Ribosomal RNA small subunit methyltransferase G (rsmG), Escherichia coli [P0A6U5]

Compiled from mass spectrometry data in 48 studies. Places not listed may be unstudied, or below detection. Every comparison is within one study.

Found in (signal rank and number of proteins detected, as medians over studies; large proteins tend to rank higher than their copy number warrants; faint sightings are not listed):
- cultured cells (Escherichia coli with Escherichia virus T7); no. 900 of 2700 (1 study)
- cultured cells (Escherichia coli with Piromyces finnis); no. 740 of 1600 (1 study)
- cultured cells; no. 910 of 1900 (43 studies, middle half 690 to 1200)
- biofilm; no. 1100 of 2400 (1 study)
- cultured cells (Escherichia coli with Escherichia phage hildybeyeler); no. 1300 of 2400 (1 study)

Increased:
- Escherichia coli K-12 MG1655 cells grown in MOPS glucose minimal medium; aerobic vs anaerobic growth, wild type: 1.5x (n=3)
- Escherichia coli K-12 cells growing in LB; 90 min outgrowth vs stationary phase (0 min): 3.7x (n=2)
- Escherichia coli K-12 MG1655 cultures; 5x rnpA49 amplification vs rnpA49 parent, both at 40 C: 1.4x (n=2)
- Escherichia coli BW25113 cells grown anaerobically in LB with nitrate; tusA deletion vs wild type: 1.8x (n=3)
- Escherichia coli BW25113 cells grown anaerobically in LB with nitrate; mnmA deletion vs wild type: 2.2x (n=3)
- Escherichia coli ATCC 25922 cells grown in LB to early stationary phase; corramycin (0.125x MIC) vs DMSO: 1.7x (n=4)
- Escherichia coli BW25113 cells grown in M9 minimal medium; glucose plus casamino acids vs glucose only, wild type: 1.7x (n=3)
- Escherichia coli cells grown in M9 minimal medium; glucose plus casamino acids vs glucose only, strain LY177: 1.6x (n=3)